**Rattus norvegicus Plet1, Placenta-expressed transcript 1 protein [Q5HZW7]**

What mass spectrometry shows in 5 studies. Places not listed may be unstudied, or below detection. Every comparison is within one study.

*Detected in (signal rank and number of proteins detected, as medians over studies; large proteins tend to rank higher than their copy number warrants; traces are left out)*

glomerulus	#260 of 6200 (1 study)
urine	#650 of 1900 (1 study)
kidney tubules	#1900 of 5900 (1 study)
kidney	#3800 of 7600 (2 studies, 3000 to 4700)

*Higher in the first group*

6 h after oleic acid vs before treatment — lung tissue of rats — 2.5× (n=3)
24 h after oleic acid vs before treatment — lung tissue of rats — 2.2× (n=3)
iE-DAP (24 h) vs untreated — rat alveolar macrophage NR8383 cells — 3× (n=4)

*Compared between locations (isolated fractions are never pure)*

tubules vs glomeruli, after ex vivo perifusion — Rattus norvegicus — 20× lower (n=3)